**Sus scrofa FACT complex subunit (SUPT16H) [F1S8K5]**

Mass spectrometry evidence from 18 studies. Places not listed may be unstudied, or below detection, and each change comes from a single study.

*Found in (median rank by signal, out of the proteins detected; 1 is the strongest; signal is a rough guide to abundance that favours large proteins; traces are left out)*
  peripheral blood mononuclear cells  no. 200 of 2800 (1 study)
  anterior pituitary cells  no. 460 of 6400 (1 study)
  proximal colon  no. 560 of 3500 (1 study)
  pancreatic ductal organoids  no. 950 of 8300 (1 study)
  endometrium  no. 860 of 5100 (1 study)
  airway leukocytes  no. 620 of 2400 (1 study)
  granulosa cells  no. 790 of 3700 (2 studies, 320 to 1300)
  IPEC-J2 cells (Sus scrofa with Salmonella enterica)  no. 650 of 2100 (1 study)
  cecum  no. 960 of 3500 (1 study)
  IPEC-J2 cells  no. 790 of 2000 (1 study)
  lung  no. 1400 of 4200 (2 studies, 920 to 1800)
  duodenum  no. 1300 of 3500 (1 study)
  stomach fundus  no. 1100 of 2400 (1 study)
  jejunum  no. 1400 of 3500 (1 study)
  lung lower lobe  no. 1400 of 3200 (1 study)
  lung upper lobe  no. 1300 of 2900 (1 study)
  lung  no. 1300 of 2800 (2 studies, 490 to 2100)
  distal colon  no. 1400 of 3200 (1 study)
  ileum  no. 1500 of 3300 (1 study)
  liver  no. 2000 of 5600 (1 study)
  pancreas  no. 2400 of 6500 (2 studies, 2000 to 2800)
  stomach pylorus  no. 1900 of 3000 (1 study)
  pituitary gland  no. 3000 of 6400 (1 study)
  longissimus dorsi muscle  no. 3200 of 5100 (1 study)